Title: Homo sapiens Biglycan (BGN) (entries 1 to 294 of 589)

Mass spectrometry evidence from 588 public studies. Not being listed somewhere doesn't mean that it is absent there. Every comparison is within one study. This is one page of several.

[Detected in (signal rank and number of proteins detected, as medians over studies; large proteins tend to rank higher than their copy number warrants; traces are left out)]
• outer annulus fibrosus  rank 4 of 1500 (1 study)
• inner annulus fibrosus  rank 5 of 970 (1 study)
• aortic valve  rank 10 of 3800 (1 study)
• articular cartilage  rank 5 of 630 (3 studies, 2 to 23)
• lentoid bodies  rank 19 of 8700 (1 study)
• thoracic aorta  rank 22 of 6800 (1 study)
• NP/inner annulus fibrosus  rank 9 of 990 (1 study)
• annulus fibrosus  rank 3 of 100 (1 study)
• iris  rank 16 of 2800 (1 study)
• intervertebral disc  rank 10 of 750 (2 studies, 7 to 13)
• cartilage  rank 10 of 620 (1 study)
• arterial media  rank 11 of 670 (1 study)
• intervertebral disc (Homo sapiens with Mycobacterium tuberculosis)  rank 16 of 1400 (1 study)
• articular cartilage middle zone  rank 5 of 110 (1 study)
• nucleus pulposus  rank 10 of 450 (2 studies, 10 to 11)
• paraganglioma  rank 29 of 3500 (1 study)
• articular cartilage superficial zone  rank 6 of 120 (1 study)
• abdominal aorta  rank 14 of 600 (1 study)
• articular cartilage deep zone  rank 6 of 99 (1 study)
• trigeminal ganglion  rank 33 of 2300 (1 study)
• palmar fascia  rank 9 of 160 (1 study)
• synovial membrane  rank 60 of 7000 (1 study)
• dentin  rank 8 of 120 (1 study)
• femoral artery  rank 54 of 3600 (1 study)
• coronary artery  rank 27 of 880 (1 study)
• epiretinal membrane  rank 31 of 1200 (1 study)
• mitral valve  rank 52 of 3000 (1 study)
• pancreatic tumor stroma  rank 42 of 1900 (1 study)
• pancreatic neuroendocrine neoplasm  rank 91 of 7000 (1 study)
• breast  rank 50 of 1900 (5 studies, 27 to 160)
• pancreatic tumor  rank 85 of 5100 (4 studies, 46 to 120)
• tooth dentine  rank 13 of 120 (1 study)
• vertebral bone  rank 23 of 360 (1 study)
• carotid artery  rank 45 of 1200 (2 studies, 38 to 52)
• intracranial artery  rank 27 of 420 (1 study)
• muscle-tendon tissue  rank 74 of 3000 (1 study)
• mammary gland  rank 43 of 950 (1 study)
• right atrial appendage  rank 89 of 3900 (1 study)
• carotid atherosclerotic plaque  rank 78 of 3000 (2 studies, 40 to 120)
• uterosacral ligament  rank 43 of 870 (1 study)
• thyroid gland  rank 94 of 4000 (3 studies, 87 to 860)
• lung  rank 86 of 3100 (11 studies, middle half 54 to 220)
• dermis  rank 66 of 1800 (2 studies, 50 to 83)
• liver metastasis  rank 130 of 7000 (1 study)
• infrarenal aorta  rank 78 of 2300 (1 study)
• adrenal medulla  rank 80 of 2400 (1 study)
• olfactory mucosa  rank 94 of 3300 (1 study)
• bile duct  rank 91 of 2800 (2 studies, 34 to 150)
• breast tumor  rank 99 of 3100 (8 studies, middle half 28 to 180)
• umbilical artery  rank 41 of 500 (1 study)
• left atrial appendage  rank 86 of 2200 (1 study)
• lymph node  rank 84 of 2000 (1 study)
• peripheral nerve  rank 40 of 450 (1 study)
• 3D bone model  rank 110 of 3300 (1 study)
• adrenal gland  rank 160 of 6300 (3 studies, 140 to 370)
• metastatic pancreatic ductal adenocarcinoma tumor  rank 170 of 7000 (1 study)
• placental villi (Homo sapiens with Zika virus)  rank 120 of 3200 (1 study)
• skin  rank 98 of 2000 (13 studies, middle half 47 to 200)
• dental pulp  rank 65 of 870 (1 study)
• anus  rank 110 of 2600 (1 study)
• ovarian carcinoma  rank 150 of 4400 (1 study)
• interventricular septum  rank 170 of 5400 (1 study)
• prostate  rank 120 of 2500 (5 studies, 41 to 960)
• teratoma  rank 140 of 3400 (1 study)
• placental villi  rank 140 of 3200 (1 study)
• craniopharyngioma  rank 150 of 3600 (1 study)
• thyroid  rank 110 of 1900 (3 studies, 69 to 240)
• meninges  rank 130 of 2800 (2 studies, 17 to 250)
• outer foreskin  rank 62 of 600 (1 study)
• kidney cortex  rank 170 of 4600 (2 studies, 120 to 220)
• sural nerve  rank 78 of 920 (1 study)
• iPSC-derived skeletal muscle cells  rank 88 of 1200 (1 study)
• head and neck squamous cell carcinoma tumor  rank 250 of 9200 (1 study)
• spleen  rank 160 of 3200 (1 study)
• transplanted colon organoids  rank 190 of 4700 (1 study)
• kidney  rank 150 of 3000 (9 studies, middle half 130 to 210)
• peritoneum  rank 51 of 320 (1 study)
• pancreatic stroma  rank 130 of 2000 (1 study)
• left ventricle myocardium  rank 160 of 2700 (3 studies, 150 to 1200)
• cardiac organoids  rank 220 of 5200 (2 studies, 160 to 280)
• kidney tubulointerstitium  rank 260 of 6800 (1 study)
• lung adenocarcinoma  rank 220 of 4800 (2 studies, 170 to 280)
• lung fibroblasts on scaffold  rank 64 of 390 (1 study)
• skull  rank 210 of 4200 (2 studies, 160 to 270)
• visceral adipose tissue  rank 160 of 2300 (3 studies, 130 to 520)
• lung tumor  rank 230 of 4700 (5 studies, 96 to 420)
• iPSC-derived cardioids  rank 230 of 4600 (1 study)
• inner foreskin  rank 83 of 580 (1 study)
• nasal mucosa  rank 180 of 2400 (2 studies, 150 to 200)
• oral squamous cell carcinoma  rank 250 of 4600 (1 study)
• cardiac microtissue  rank 210 of 3300 (1 study)
• appendix  rank 170 of 2000 (1 study)
• fibroblastic foci  rank 170 of 2000 (2 studies, 120 to 220)
• endothelial colony forming cells  rank 350 of 8300 (1 study)
• pancreatic tumor epithelium  rank 220 of 3200 (1 study)
• amnion  rank 190 of 2100 (1 study)
• seminal vesicle  rank 180 of 1800 (1 study)
• melanoma tumor  rank 220 of 2700 (1 study)
• colorectal tumor  rank 270 of 4000 (5 studies, 130 to 650)
• temporal artery  rank 280 of 4200 (1 study)
• gingiva  rank 170 of 1400 (1 study)
• alveolar type 2 epithelial cells  rank 230 of 2600 (1 study)
• blood outgrowth endothelial cells  rank 420 of 8300 (1 study)
• iPSC-derived endothelial cells  rank 390 of 6700 (1 study)
• cartilage chondrocytes  rank 270 of 3100 (1 study)
• left atrium  rank 360 of 5300 (1 study)
• colon submucosa/wall  rank 270 of 3000 (1 study)
• left ventricle  rank 370 of 5000 (5 studies, 200 to 720)
• ovarian tumor  rank 450 of 7300 (3 studies, 200 to 960)
• tumor  rank 420 of 6200 (1 study)
• metastatic tumor  rank 240 of 2100 (1 study)
• ovary  rank 330 of 3600 (2 studies, 130 to 530)
• HFF cells infected with parasites (Toxoplasma gondii with Homo sapiens)  rank 350 of 4000 (1 study)
• epidermis of skin equivalent  rank 330 of 3700 (1 study)
• Merkel cell carcinoma xenograft tumor (Homo sapiens with Mus musculus)  rank 580 of 11000 (1 study)
• oral squamous cell carcinoma tissue  rank 240 of 1700 (1 study)
• subcutaneous adipose tissue  rank 350 of 3100 (4 studies, 82 to 1200)
• urinary bladder  rank 360 of 3100 (2 studies, 87 to 620)
• articular chondrocytes  rank 550 of 7200 (1 study)
• colon  rank 430 of 4300 (8 studies, middle half 420 to 670)
• Burkitt lymphoma tumor  rank 460 of 4900 (1 study)
• osteoblasts  rank 550 of 7100 (1 study)
• meningioma  rank 220 of 1100 (3 studies, 41 to 290)
• cardiac endothelial cells  rank 620 of 8400 (1 study)
• midbrain organoids  rank 550 of 6300 (1 study)
• jaw bone  rank 97 of 190 (1 study)
• mature scar  rank 270 of 1400 (1 study)
• liver endothelial cells  rank 680 of 8400 (1 study)
• melanoma  rank 580 of 6100 (2 studies, 420 to 740)
• gastric tumor stroma  rank 290 of 1500 (1 study)
• intestine  rank 360 of 2200 (1 study)
• vestibular schwannoma  rank 180 of 530 (1 study)
• sonicate fluid  rank 330 of 1900 (2 studies, 160 to 510)
• skull bone marrow  rank 530 of 4300 (1 study)
• Huh7 xenograft tumor (Homo sapiens with Mus musculus)  rank 550 of 4400 (1 study)
• medulloblastoma  rank 740 of 7700 (2 studies, 690 to 780)
• pheochromocytoma cells  rank 520 of 3600 (1 study)
• colon mucosa  rank 530 of 3700 (4 studies, 200 to 1200)
• tonsil  rank 530 of 3600 (2 studies, 380 to 680)
• vertebral bone marrow  rank 240 of 760 (1 study)
• lung alveoli  rank 370 of 1700 (1 study)
• heart left ventricle  rank 500 of 3100 (5 studies, 370 to 1500)
• heart  rank 440 of 2400 (6 studies, 200 to 790)
• medulloblastoma tumor  rank 820 of 8300 (1 study)
• premotor cortex  rank 550 of 3700 (1 study)
• testis  rank 420 of 2000 (1 study)
• medulla-derived Silk-Ovarioids  rank 230 of 580 (1 study)
• exocrine pancreas parenchyma  rank 490 of 2500 (1 study)
• brain endothelial cells  rank 1000 of 8500 (1 study)
• valve interstitial cells  rank 970 of 7600 (1 study)
• myocardium  rank 600 of 2800 (1 study)
• right atrium  rank 820 of 5200 (2 studies, 420 to 1200)
• tubulointerstitium  rank 410 of 1300 (1 study)
• cortex-derived Silk-Ovarioids  rank 280 of 580 (1 study)
• liver  rank 790 of 4700 (21 studies, middle half 460 to 1100)
• cardiac fibroblasts  rank 660 of 3200 (2 studies, 590 to 730)
• glomerulus  rank 500 of 1900 (3 studies, 410 to 1000)
• kidney stone  rank 240 of 400 (1 study)
• aortic endothelial cells  rank 960 of 6100 (2 studies, 690 to 1200)
• prostate tumor xenograft  rank 490 of 1500 (1 study)
• glioblastoma  rank 1000 of 6400 (3 studies, 640 to 1300)
• retina  rank 840 of 4100 (2 studies, 460 to 1200)
• urine  rank 430 of 1100 (11 studies, middle half 350 to 510)
• high-grade glioma  rank 900 of 4600 (1 study)
• kidney endothelial cells  rank 1200 of 8500 (1 study)
• breast lobules  rank 410 of 900 (1 study)
• dermal microvascular endothelial cells  rank 1100 of 6500 (1 study)
• semen  rank 380 of 720 (1 study)
• glomeruli  rank 890 of 3800 (2 studies, 610 to 1200)
• SK-N-SH cells (Homo sapiens with Severe acute respiratory syndrome coronavirus 2)  rank 980 of 4600 (1 study)
• middle temporal gyrus  rank 830 of 3200 (1 study)
• occipital artery  rank 950 of 4200 (1 study)
• endometrium  rank 930 of 4000 (1 study)
• menstrual blood-derived mesenchymal stem cells  rank 530 of 1300 (1 study)
• choroid plexus organoids  rank 1200 of 6300 (1 study)
• olfactory bulb  rank 840 of 3000 (2 studies, 830 to 850)
• pancreas  rank 920 of 3600 (6 studies, 210 to 2500)
• mural thrombus  rank 650 of 1700 (1 study)
• Hs 578T cells  rank 1200 of 5800 (1 study)
• esophagus  rank 1200 of 5800 (3 studies, 690 to 1600)
• mesenchymal stem cells  rank 1300 of 6800 (3 studies, 1100 to 3700)
• kidney organoids  rank 980 of 3800 (2 studies, 730 to 1200)
• brainstem organoids  rank 870 of 3000 (1 study)
• alveoli  rank 600 of 1400 (1 study)
• hippocampal graft (Homo sapiens with Mus musculus)  rank 1400 of 7600 (1 study)
• sensorimotor cortex  rank 910 of 3200 (1 study)
• brainstem  rank 1000 of 4000 (1 study)
• aortic smooth muscle cells  rank 1200 of 5300 (1 study)
• bile  rank 730 of 2000 (2 studies, 610 to 850)
• lung endothelial cells  rank 1500 of 8500 (1 study)
• bone marrow mesenchymal stromal cells  rank 1100 of 4800 (2 studies, 990 to 1300)
• rectal cancer  rank 1000 of 4000 (1 study)
• hepatic stellate cells  rank 1300 of 6400 (1 study)
• amniotic fluid  rank 690 of 1700 (2 studies, 620 to 770)
• chorionic villi  rank 660 of 1500 (1 study)
• astrocytes (Homo sapiens with Human immunodeficiency virus 1 with Severe acute respiratory syndrome coronavirus 2)  rank 1300 of 5600 (1 study)
• bone marrow-derived mesenchymal stromal cells  rank 450 of 650 (1 study)
• pancreatic islets  rank 1300 of 5800 (2 studies)
• astrocytes  rank 1300 of 5600 (1 study)
• aqueous humor  rank 690 of 1500 (2 studies, 620 to 760)
• colorectal adenoma  rank 1300 of 5200 (2 studies, 1000 to 1600)
• soleus muscle  rank 1100 of 3600 (1 study)
• iPSC-derived myoblasts  rank 1400 of 5700 (1 study)
• jejunal mucosa  rank 1500 of 6400 (1 study)
• decidua  rank 820 of 1900 (1 study)
• lymph node perfusate  rank 730 of 1500 (1 study)
• epidermis  rank 980 of 2600 (1 study)
• HFFF-TERT fibroblasts (Homo sapiens with Human betaherpesvirus 5)  rank 1600 of 7000 (2 studies, 1500 to 1700)
• distal colon  rank 770 of 1600 (1 study)
• gastric tumor tissue immune cells  rank 810 of 1600 (1 study)
• pleura  rank 1500 of 5500 (1 study)
• dermal interstitial fluid  rank 720 of 1300 (1 study)
• Ewing sarcoma xenograft tumors (Homo sapiens with Mus musculus)  rank 1500 of 5600 (1 study)
• glioblastoma tumor  rank 1100 of 3100 (1 study)
• cerebrospinal fluid  rank 700 of 1200 (8 studies, middle half 550 to 870)
• HFFF-TERT fibroblasts (Homo sapiens with human cytomegalovirus)  rank 1600 of 5800 (1 study)
• bone marrow mesenchymal stem cells  rank 1600 of 5500 (2 studies, 840 to 2300)
• astrocytes (Homo sapiens with Severe acute respiratory syndrome coronavirus 2)  rank 1600 of 5600 (1 study)
• HUVEC  rank 1700 of 6500 (5 studies, 490 to 2700)
• skeletal muscle  rank 1000 of 2100 (16 studies, middle half 620 to 1100)
• ileum  rank 1300 of 3500 (1 study)
• hippocampus  rank 1400 of 4200 (3 studies, 1000 to 3300)
• temporal lobe  rank 1400 of 3800 (1 study)
• umbilical vein endothelial cells  rank 1600 of 5400 (5 studies, 790 to 3200)
• adipose-derived stem cells  rank 1200 of 3100 (1 study)
• proximal colon  rank 900 of 1600 (1 study)
• vertebra  rank 1700 of 5700 (1 study)
• olfactory neuroepithelial cells  rank 1300 of 2900 (1 study)
• RD cells (Homo sapiens with Enterovirus A71)  rank 1200 of 2600 (1 study)
• frontal cortex  rank 1700 of 5100 (2 studies, 800 to 2500)
• occipital cortex  rank 1500 of 3800 (1 study)
• exocrine pancreas  rank 2000 of 6700 (1 study)
• cerebral organoids  rank 2000 of 6800 (4 studies, 840 to 2600)
• thrombus  rank 1200 of 2300 (1 study)
• internal thoracic artery endothelial cells  rank 1300 of 3000 (1 study)
• dorsolateral prefrontal cortex  rank 1300 of 2800 (1 study)
• white matter  rank 1800 of 5200 (2 studies, 1600 to 1900)
• IMR-90 cells  rank 2100 of 7500 (1 study)
• epithelium overlying fibroblastic foci  rank 1300 of 2500 (1 study)
• cerebellar cortex  rank 990 of 1500 (1 study)
• cerebellum  rank 1600 of 3700 (4 studies, 760 to 2400)
• HK-2 cells (Homo sapiens with Severe acute respiratory syndrome coronavirus 2)  rank 1700 of 4300 (1 study)
• kidney tubules  rank 1800 of 5000 (1 study)
• myotubes  rank 1300 of 2500 (1 study)
• dermal fibroblasts  rank 2000 of 5900 (5 studies, 530 to 5200)
• ascending colon  rank 1300 of 2300 (1 study)
• brain  rank 2000 of 5100 (3 studies, 990 to 3200)
• small airway  rank 1400 of 2600 (1 study)
• iPSC-derived cardiac cells  rank 2400 of 6800 (1 study)
• stem cell-derived cardiomyocyte aggregates  rank 1800 of 4000 (1 study)
• liver sinusoidal endothelial cells  rank 2400 of 6800 (1 study)
• synovial fibroblasts  rank 1900 of 4100 (2 studies, 1100 to 2700)
• vertebra bone marrow  rank 2200 of 5400 (1 study)
• myospheres  rank 1500 of 2500 (1 study)
• HFF-1 cells  rank 2000 of 4200 (2 studies)
• tumor interstitial fluid  rank 1400 of 2200 (1 study)
• HFF-1 cells (Homo sapiens with Monkeypox virus)  rank 1700 of 3000 (1 study)
• lung microvascular endothelial cells  rank 2100 of 4600 (1 study)
• fibroblasts (Homo sapiens with Murine respirovirus)  rank 2600 of 7300 (1 study)
• fibroblasts  rank 2300 of 5700 (4 studies, 950 to 2800)
• bone marrow mesenchymal progenitor cells  rank 1800 of 3500 (1 study)
• 1321N1 cells  rank 3400 of 11000 (1 study)
• skin fibroblasts  rank 2200 of 4400 (7 studies, 730 to 3600)
• coronary artery endothelial cells  rank 2300 of 4800 (2 studies, 1900 to 2800)
• right ventricle myocardium  rank 1700 of 2600 (1 study)
• TIG-3 cells  rank 2800 of 6700 (1 study)
• dermal lymphatic endothelial cells  rank 2300 of 4600 (1 study)
• frontal lobe  rank 1800 of 3000 (1 study)
• HFF-1 cells (Homo sapiens with Human betaherpesvirus 5)  rank 2500 of 5100 (1 study)
• brain microvascular endothelial cells  rank 2500 of 5100 (4 studies, 1200 to 5200)
• HMC3 cells  rank 3300 of 8100 (2 studies, 2700 to 3800)
• fibroblasts (Homo sapiens with human cytomegalovirus)  rank 3000 of 6600 (1 study)
• anterior lens capsule  rank 2700 of 5500 (1 study)
• pelvis bone marrow  rank 2800 of 5500 (1 study)
• liver spheroids  rank 2900 of 5900 (1 study)
• kidney tubular epithelial cells  rank 3700 of 9200 (1 study)
• NCI-H1650 cells  rank 2300 of 3300 (1 study)
• mesangial cells  rank 3300 of 6800 (1 study)
• sperm  rank 2800 of 5000 (3 studies, 650 to 3100)
• naive pluripotent stem cells  rank 2600 of 4300 (1 study)
• embryoid bodies  rank 3800 of 9000 (1 study)
• fibroblasts (Homo sapiens with Human betaherpesvirus 5)  rank 3400 of 6900 (1 study)
• colon organoids  rank 3500 of 7400 (1 study)
• pelvis  rank 3100 of 5400 (1 study)
• perirhinal cortex  rank 2900 of 4900 (1 study)
• MRC-5 cells  rank 3200 of 5900 (1 study)
• cerebral cortex  rank 3200 of 5600 (3 studies, 940 to 3800)
• prefrontal cortex  rank 3900 of 8500 (1 study)
• BT-549 cells  rank 3700 of 7000 (1 study)
• MRC-5 cells (Homo sapiens with Simian adenovirus Y25 with Severe acute respiratory syndrome coronavirus 2)  rank 3400 of 5900 (1 study)
• LS174T cells  rank 3400 of 6000 (1 study)
• iPSC-derived cardiomyocytes  rank 3600 of 6500 (3 studies, 400 to 5100)
• RD cells  rank 4000 of 7700 (2 studies, 3000 to 5100)
• hepatocytes  rank 3300 of 5100 (1 study)